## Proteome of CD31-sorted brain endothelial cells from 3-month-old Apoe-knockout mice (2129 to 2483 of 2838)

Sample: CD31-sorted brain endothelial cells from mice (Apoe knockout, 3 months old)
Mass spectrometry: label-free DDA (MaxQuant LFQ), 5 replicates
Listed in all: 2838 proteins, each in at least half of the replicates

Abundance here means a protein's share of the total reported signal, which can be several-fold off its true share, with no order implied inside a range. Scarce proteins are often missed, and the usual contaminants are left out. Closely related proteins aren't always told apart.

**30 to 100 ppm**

| Gene name | Name |
| --- | --- |
| Abcc1 | Multidrug resistance-associated protein 1 |
| Ago2 | Protein argonaute-2 |
| Bola2 | BolA-like protein 2 |
| Bst2 | Bone marrow stromal antigen 2 |
| Cab39 | Calcium-binding protein 39 |
| Cap2 | Adenylyl cyclase-associated protein 2 |
| Carhsp1 | Calcium-regulated heat stable protein 1 |
| Cd59a | CD59A glycoprotein |
| Cggbp1 | CGG triplet repeat-binding protein 1 |
| Chmp3 | Charged multivesicular body protein 3 |
| Cox20 | Cytochrome c oxidase assembly protein COX20, mitochondrial |
| Cul4b | Cullin-4B |
| Czib | CXXC motif containing zinc binding protein |
| Dtna | Dystrobrevin alpha |
| Ehd3 | EH domain-containing protein 3 |
| Elmo1 | Engulfment and cell motility protein 1 |
| Eng | Endoglin |
| Ephx2 | Bifunctional epoxide hydrolase 2 |
| Ergic3 | Endoplasmic reticulum-Golgi intermediate compartment protein 3 |
| Extl3 | Exostosin-like 3 |
| Galnt2 | Polypeptide N-acetylgalactosaminyltransferase 2 |
| Gm2a | Ganglioside GM2 activator |
| Gpcpd1 | Glycerophosphocholine phosphodiesterase GPCPD1 |
| Isg15 | Ubiquitin-like protein ISG15 |
| Lancl1 | Glutathione S-transferase LANCL1 |
| Limd1 | LIM domain-containing protein 1 |
| Lims2 | LIM and senescent cell antigen-like-containing domain protein 2 |
| Mcat | Malonyl-CoA-acyl carrier protein transacylase, mitochondrial |
| Mfn1 | Mitofusin-1 |
| Msrb2 | Methionine-R-sulfoxide reductase B2, mitochondrial |
| Myadm | Myeloid-associated differentiation marker |
| Nup107 | Nuclear pore complex protein Nup107 |
| Nup54 | Nuclear pore complex protein Nup54 |
| Nup58 | Nucleoporin p58/p45 |
| Oxsm | 3-oxoacyl-[acyl-carrier-protein] synthase, mitochondrial |
| Pcp4 | Calmodulin regulator protein PCP4 |
| Pfdn6 | Prefoldin subunit 6 |
| Phactr4 | Phosphatase and actin regulator 4 |
| Pin1 | Peptidyl-prolyl cis-trans isomerase NIMA-interacting 1 |
| Plgrkt | Plasminogen receptor (KT) |
| Prpf4 | U4/U6 small nuclear ribonucleoprotein Prp4 |
| Psmb9 | Proteasome subunit beta type-9 |
| Rab11fip5 | Rab11 family-interacting protein 5 |
| Rab8b | Ras-related protein Rab-8B |
| Rbm8a | RNA-binding protein 8A |
| Rtn4ip1 | NAD(P)H oxidoreductase RTN4IP1, mitochondrial |
| Scrib | Protein scribble homolog |
| Slc6a1 | Sodium- and chloride-dependent GABA transporter 1 |
| Snap47 | Synaptosomal-associated protein 47 |
| Snx12 | Sorting nexin-12 |
| Srsf11 | Serine and arginine-rich splicing factor 11 |
| Stxbp2 | Syntaxin-binding protein 2 |
| Tial1 | Nucleolysin TIAR |
| Tom1 | Target of Myb1 membrane trafficking protein |
| Tpp2 | Tripeptidyl-peptidase 2 |
| Trip10 | Cdc42-interacting protein 4 |
| Wdr13 | WD repeat-containing protein 13 |

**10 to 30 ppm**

| Gene | Protein name |
| --- | --- |
| Acbd5 | Acyl-CoA-binding domain-containing protein 5 |
| Acot1 | Acyl-coenzyme A thioesterase 1 |
| Acot11 | Acyl-coenzyme A thioesterase 11 |
| Acot7 | Cytosolic acyl coenzyme A thioester hydrolase |
| Acox3 | Peroxisomal acyl-coenzyme A oxidase 3 |
| Acsl5 | Long-chain-fatty-acid--CoA ligase 5 |
| Agl | Glycogen debranching enzyme |
| Aldh18a1 | Delta-1-pyrroline-5-carboxylate synthase |
| Alg9 | Alpha-1,2-mannosyltransferase ALG9 |
| Amt | Aminomethyltransferase, mitochondrial |
| Anpep | Aminopeptidase N |
| Ap3s1 | AP-3 complex subunit sigma-1 |
| Apip | Methylthioribulose-1-phosphate dehydratase |
| Arhgef1 | Rho guanine nucleotide exchange factor 1 |
| Arhgef12 | Rho guanine nucleotide exchange factor 12 |
| Arhgef7 | Rho guanine nucleotide exchange factor 7 |
| Armc1 | Armadillo repeat-containing protein 1 |
| Arpp19 | cAMP-regulated phosphoprotein 19 |
| Arrb1 | Beta-arrestin-1 |
| Aspscr1 | Tether containing UBX domain for GLUT4 |
| Atp6ap1 | V-type proton ATPase subunit S1 |
| Atp7a | Copper-transporting ATPase 1 |
| Atxn10 | Ataxin-10 |
| Atxn2l | Ataxin-2-like protein |
| Bet1 | BET1 homolog |
| Bpnt2 | Golgi-resident adenosine 3',5'-bisphosphate 3'-phosphatase |
| Casp6 | Caspase-6 |
| Casq2 | Calsequestrin-2 |
| Ccdc127 | Coiled-coil domain-containing protein 127 |
| Ccdc22 | Coiled-coil domain-containing protein 22 |
| Ccdc93 | Coiled-coil domain-containing protein 93 |
| Celf1 | CUGBP Elav-like family member 1 |
| Celf2 | CUGBP Elav-like family member 2 |
| Cept1 | Choline/ethanolaminephosphotransferase 1 |
| Chchd10 | Coiled-coil-helix-coiled-coil-helix domain containing 10 |
| Chmp2a | Charged multivesicular body protein 2a |
| Chmp6 | Charged multivesicular body protein 6 |
| Ciapin1 | Anamorsin |
| Cirbp | Cold-inducible RNA-binding protein |
| Clasp1 | CLIP-associating protein 1 |
| Cldn11 | Claudin-11 |
| Clpb | Mitochondrial disaggregase |
| Cnst | Consortin |
| Coa7 | Cytochrome c oxidase assembly factor 7 |
| Cpsf2 | Cleavage and polyadenylation specificity factor subunit 2 |
| Cutc | Copper homeostasis protein cutC homolog |
| Cybc1 | Cytochrome b-245 chaperone 1 |
| Cyrib | CYFIP-related Rac1 interactor B |
| Dap3 | Small ribosomal subunit protein mS29 |
| Dgke | Diacylglycerol kinase epsilon |
| Dglucy | D-glutamate cyclase, mitochondrial |
| Dhdh | Trans-1,2-dihydrobenzene-1,2-diol dehydrogenase |
| Dhodh | Dihydroorotate dehydrogenase (quinone), mitochondrial |
| Dnaja4 | DnaJ homolog subfamily A member 4 |
| Dock7 | Dedicator of cytokinesis protein 7 |
| Dpy19l1 | Protein C-mannosyl-transferase DPY19L1 |
| Dynlt3 | Dynein light chain Tctex-type 3 |
| Echdc2 | Enoyl-CoA hydratase domain-containing protein 2, mitochondrial |
| Ecpas | Proteasome adapter and scaffold protein ECM29 |
| Eif2a | Eukaryotic translation initiation factor 2A |
| Eif3m | Eukaryotic translation initiation factor 3 subunit M |
| Eif4g3 | Eukaryotic translation initiation factor 4 gamma 3 |
| Eif5b | Eukaryotic translation initiation factor 5B |
| Emc6 | ER membrane protein complex subunit 6 |
| Emd | Emerin |
| Enoph1 | Enolase-phosphatase E1 |
| Eps15 | Epidermal growth factor receptor substrate 15 |
| Erbin | Erbin |
| Ermn | Ermin |
| Exoc5 | Exocyst complex component 5 |
| Fads1 | Acyl-CoA (8-3)-desaturase |
| Fam234a | Protein FAM234A |
| Fars2 | Phenylalanine--tRNA ligase, mitochondrial |
| Fblim1 | Filamin-binding LIM protein 1 |
| Flii | Protein flightless-1 homolog |
| Flot2 | Flotillin-2 |
| Fryl | FRY like transcription coactivator |
| Fscn1 | Fascin |
| G6pc3 | Glucose-6-phosphatase 3 |
| Galk2 | N-acetylgalactosamine kinase |
| Ganc | Neutral alpha-glucosidase C |
| Gap43 | Neuromodulin |
| Gar1 | H/ACA ribonucleoprotein complex subunit 1 |
| Gatad2b | Transcriptional repressor p66-beta |
| Gatd1 | Glutamine amidotransferase-like class 1 domain-containing protein 1 |
| Gba1 | Lysosomal acid glucosylceramidase |
| Gclc | Glutamate--cysteine ligase catalytic subunit |
| Gclm | Glutamate--cysteine ligase regulatory subunit |
| Gda | Guanine deaminase |
| Ggt1 | Glutathione hydrolase 1 proenzyme |
| Gipc1 | PDZ domain-containing protein GIPC1 |
| Git1 | ARF GTPase-activating protein GIT1 |
| Glmp | Glycosylated lysosomal membrane protein |
| Glo1 | Lactoylglutathione lyase |
| Glrx | Glutaredoxin-1 |
| Gmppa | Mannose-1-phosphate guanylyltransferase regulatory subunit alpha |
| Gnpda1 | Glucosamine-6-phosphate deaminase 1 |
| Gphn | Gephyrin |
| Gpt2 | Alanine aminotransferase 2 |
| Gpx7 | Glutathione peroxidase 7 |
| Grcc10 | Protein C10 |
| Gsk3b | Glycogen synthase kinase-3 beta |
| Gucy1b1 | Guanylate cyclase soluble subunit beta-1 |
| Hnrnpdl | Heterogeneous nuclear ribonucleoprotein D-like |
| Hopx | Homeodomain-only protein |
| Hscb | Iron-sulfur cluster co-chaperone protein HscB |
| Hsd11b1 | 11-beta-hydroxysteroid dehydrogenase 1 |
| Iah1 | Isoamyl acetate-hydrolyzing esterase 1 homolog |
| Iba57 | Iron-sulfur cluster assembly factor IBA57, mitochondrial |
| Ifi47 | GTP-binding protein |
| Ik | Protein Red |
| Ina | Alpha-internexin |
| Inppl1 | Phosphatidylinositol 3,4,5-trisphosphate 5-phosphatase 2 |
| Iqgap2 | Ras GTPase-activating-like protein IQGAP2 |
| Itgb2 | Integrin beta-2 |
| Itgb8 | Integrin beta-8 |
| Itm2b | Integral membrane protein 2B |
| Kctd12b | Potassium channel tetramerisation domain containing 12b |
| Kif2a | Kinesin-like protein KIF2A |
| Kpna1 | Importin subunit alpha-5 |
| Lancl2 | LanC-like protein 2 |
| Lgals3 | Galectin-3 |
| Lgalsl | Galectin-related protein |
| Llgl1 | Lethal(2) giant larvae protein homolog 1 |
| Lnpep | Leucyl-cystinyl aminopeptidase |
| Lnpk | Endoplasmic reticulum junction formation protein lunapark |
| Lsm2 | U6 snRNA-associated Sm-like protein LSm2 |
| Lsm6 | U6 snRNA-associated Sm-like protein LSm6 |
| Lsm8 | U6 snRNA-associated Sm-like protein LSm8 |
| Lzic | Protein LZIC |
| Maip1 | m-AAA protease-interacting protein 1, mitochondrial |
| Map2 | Microtubule-associated protein 2 |
| Map2k4 | Dual specificity mitogen-activated protein kinase kinase 4 |
| Mapt | Microtubule-associated protein tau |
| Marchf5 | E3 ubiquitin-protein ligase MARCHF5 |
| Metap1 | Methionine aminopeptidase 1 |
| Mettl26 | Methyltransferase-like 26 |
| Mfn2 | Mitofusin-2 |
| Mmab | Corrinoid adenosyltransferase MMAB |
| Mob1a/Mob1b | MOB kinase activator 1A |
| Mob4 | MOB-like protein phocein |
| Mpi | Mannose-6-phosphate isomerase |
| Mprip | Myosin phosphatase Rho-interacting protein |
| Mrpl41 | Large ribosomal subunit protein mL41 |
| Mrpl43 | Large ribosomal subunit protein mL43 |
| Mrpl53 | Large ribosomal subunit protein mL53 |
| Mrps26 | Small ribosomal subunit protein mS26 |
| Mrps27 | Small ribosomal subunit protein mS27 |
| Mrps34 | Small ribosomal subunit protein mS34 |
| Mrtfb | Myocardin-related transcription factor B |
| Mtfr1l | Mitochondrial fission regulator 1-like |
| Mtor | Serine/threonine-protein kinase mTOR |
| Mtrex | Exosome RNA helicase MTR4 |
| Mustn1 | Musculoskeletal embryonic nuclear protein 1 |
| Mxra7 | Matrix-remodeling-associated protein 7 |
| Myo18a | Unconventional myosin-XVIIIa |
| Myo1e | Unconventional myosin-Ie |
| Naaa | N-acylethanolamine-hydrolyzing acid amidase |
| Ncam1 | Neural cell adhesion molecule 1 |
| Ncoa5 | Nuclear receptor coactivator 5 |
| Ndrg3 | Protein NDRG3 |
| Ndufb1 | NADH dehydrogenase [ubiquinone] 1 beta subcomplex subunit 1 |
| Nefl | Neurofilament light polypeptide |
| Nenf | Neudesin |
| Nfia | Nuclear factor 1 A-type |
| Nhlrc3 | NHL repeat-containing protein 3 |
| Nubpl | Iron-sulfur cluster transfer protein NUBPL |
| Nudt7 | Peroxisomal coenzyme A diphosphatase NUDT7 |
| Numb | Protein numb homolog |
| Nup35 | Nucleoporin NUP35 |
| Nup37 | Nucleoporin Nup37 |
| Osbpl8 | Oxysterol-binding protein-related protein 8 |
| Oxa1l | Mitochondrial inner membrane protein OXA1L |
| Oxr1 | Oxidation resistance protein 1 |
| Pald1 | Paladin |
| Pcbp3 | Poly(rC)-binding protein 3 |
| Pdcd4 | Programmed cell death protein 4 |
| Pds5a | Sister chromatid cohesion protein PDS5 homolog A |
| Pef1 | Peflin |
| Pf4 | Platelet factor 4 |
| Pfdn1 | Prefoldin subunit 1 |
| Pgm3 | Phosphoacetylglucosamine mutase |
| Pla2g15 | Lysosomal phospholipase A and acyltransferase |
| Plod3 | Multifunctional procollagen lysine hydroxylase and glycosyltransferase LH3 |
| Pml | Protein PML |
| Poldip2 | Polymerase delta-interacting protein 2 |
| Poldip3 | Polymerase delta-interacting protein 3 |
| Ppbp | Chemokine subfamily B Cys-X-Cys |
| Ppif | Peptidyl-prolyl cis-trans isomerase F, mitochondrial |
| Ppm1a | Protein phosphatase 1A |
| Ppp1r12b | Protein phosphatase 1 regulatory subunit 12B |
| Ppp2cb | Serine/threonine-protein phosphatase 2A catalytic subunit beta isoform |
| Ppp6r3 | Serine/threonine-protein phosphatase 6 regulatory subunit 3 |
| Prkaa1 | 5'-AMP-activated protein kinase catalytic subunit alpha-1 |
| Prmt1 | Protein arginine N-methyltransferase 1 |
| Prpf40a | Pre-mRNA-processing factor 40 homolog A |
| Prune1 | Exopolyphosphatase PRUNE1 |
| Psmd14 | 26S proteasome non-ATPase regulatory subunit 14 |
| Psph | Phosphoserine phosphatase |
| Ptk2 | Focal adhesion kinase 1 |
| Ptp4a2/Ptp4a1 | Protein tyrosine phosphatase type IVA 2 |
| Ptpn1 | Tyrosine-protein phosphatase non-receptor type 1 |
| Ptpra | Receptor-type tyrosine-protein phosphatase alpha |
| Q8C3W1 | Uncharacterized protein C1orf198 homolog |
| Q8VE95 | UPF0598 protein C8orf82 homolog |
| Rab3a | Ras-related protein Rab-3A |
| Rab4b | Ras-related protein Rab-4B |
| Rbpms | RNA-binding protein with multiple splicing |
| Rcn1 | Reticulocalbin-1 |
| Rdh13 | Retinol dehydrogenase 13 |
| Rer1 | Protein RER1 |
| Rnps1 | RNA-binding protein with serine-rich domain 1 |
| Rps6ka3 | Ribosomal protein S6 kinase alpha-3 |
| Rraga | Ras-related GTP-binding protein A |
| RtcA | RNA 3'-terminal phosphate cyclase |
| Rufy1 | RUN and FYVE domain-containing protein 1 |
| S100a16 | Protein S100-A16 |
| S100b | Protein S100-B |
| Scrn1 | Secernin-1 |
| Scrn3 | Secernin-3 |
| Sdhd | Succinate dehydrogenase [ubiquinone] cytochrome b small subunit, mitochondrial |
| Seh1l | Nucleoporin SEH1 |
| Selenom | Selenoprotein M |
| Serpina1c/Serpina1a/Serpina1b/… | Alpha-1-antitrypsin 1-3 |
| Serpina1e | Alpha-1-antitrypsin 1-5 |
| Sf3b6 | Splicing factor 3B subunit 6 |
| She | SH2 domain-containing adapter protein E |
| Sipa1 | Signal-induced proliferation-associated protein 1 |
| Skic8 | Superkiller complex protein 8 |
| Slc12a5 | Solute carrier family 12 member 5 |
| Slc16a8 | Monocarboxylate transporter 3 |
| Slc20a2 | Sodium-dependent phosphate transporter 2 |
| Slc23a2 | Solute carrier family 23 member 2 |
| Slc25a25 | Mitochondrial adenyl nucleotide antiporter SLC25A25 |
| Slc25a35 | Solute carrier family 25 member 35 |
| Slc25a46 | Mitochondrial outer membrane protein SLC25A46 |
| Slc33a1 | Acetyl-coenzyme A transporter 1 |
| Slc5a5 | Sodium/iodide cotransporter |
| Smap | Small acidic protein |
| Smarce1 | SWI/SNF-related matrix-associated actin-dependent regulator of chromatin subfamily E member 1 |
| Smpd4 | Sphingomyelin phosphodiesterase 4 |
| Smtn | Smoothelin |
| Snta1 | Alpha-1-syntrophin |
| Snw1 | SNW domain-containing protein 1 |
| Sp3 | Transcription factor Sp3 |
| Spcs3 | Signal peptidase complex subunit 3 |
| Spta1 | Spectrin alpha chain, erythrocytic 1 |
| Sptlc2 | Serine palmitoyltransferase 2 |
| Srp14 | Signal recognition particle 14 kDa protein |
| Stra6 | Receptor for retinol uptake STRA6 |
| Strn | Striatin |
| Stx16 | Syntaxin-16 |
| Sumo3 | Small ubiquitin-related modifier 3 |
| Supt16h | FACT complex subunit SPT16 |
| Sympk | Symplekin |
| Syn1 | Synapsin-1 |
| Synj1 | Synaptojanin-1 |
| Syp | Synaptophysin |
| Tap2 | Antigen peptide transporter 2 |
| Tbcel | Tubulin-specific chaperone cofactor E-like protein |
| Tek | Angiopoietin-1 receptor |
| Tgtp1/Tgtp2 | T-cell-specific guanine nucleotide triphosphate-binding protein 1 |
| Thbs1 | Thrombospondin-1 |
| Thnsl1 | Threonine synthase-like 1 |
| Thoc6 | THO complex subunit 6 homolog |
| Timm21 | Mitochondrial import inner membrane translocase subunit Tim21 |
| Timm29 | Mitochondrial import inner membrane translocase subunit Tim29 |
| Tlr3 | Toll-like receptor 3 |
| Tmem126a | Transmembrane protein 126A |
| Tor3a | Torsin-3A |
| Trappc8 | Trafficking protein particle complex 8 |
| Trim25 | E3 ubiquitin/ISG15 ligase TRIM25 |
| Trim47 | E3 ubiquitin-protein ligase TRIM47 |
| Trp53i11 | Tumor protein p53-inducible protein 11 |
| Tspan14 | Tetraspanin-14 |
| Ttc38 | Tetratricopeptide repeat protein 38 |
| Ttc7b | Tetratricopeptide repeat protein 7B |
| Ttll12 | Tubulin--tyrosine ligase-like protein 12 |
| Tubb1 | Tubulin beta-1 chain |
| Txndc15 | Thioredoxin domain-containing protein 15 |
| Uaca | Uveal autoantigen with coiled-coil domains and ankyrin repeats |
| Uba5 | Ubiquitin-like modifier-activating enzyme 5 |
| Ube2z | Ubiquitin-conjugating enzyme E2 Z |
| Ubl4a | Ubiquitin-like protein 4A |
| Ubxn6 | UBX domain-containing protein 6 |
| Uchl3 | Ubiquitin carboxyl-terminal hydrolase isozyme L3 |
| Ufd1 | Ubiquitin recognition factor in ER-associated degradation protein 1 |
| Ufl1 | E3 UFM1-protein ligase 1 |
| Ugdh | UDP-glucose 6-dehydrogenase |
| Unc45a | Protein unc-45 homolog A |
| Urod | Uroporphyrinogen decarboxylase |
| Vac14 | Protein VAC14 homolog |
| Vamp4 | Vesicle-associated membrane protein 4 |
| Vkorc1l1 | Vitamin K epoxide reductase complex subunit 1-like protein 1 |
| Vwa1 | von Willebrand factor A domain-containing protein 1 |
| Wars2 | Tryptophan--tRNA ligase, mitochondrial |
| Wasl | Actin nucleation-promoting factor WASL |
| Wdr5 | WD repeat-containing protein 5 |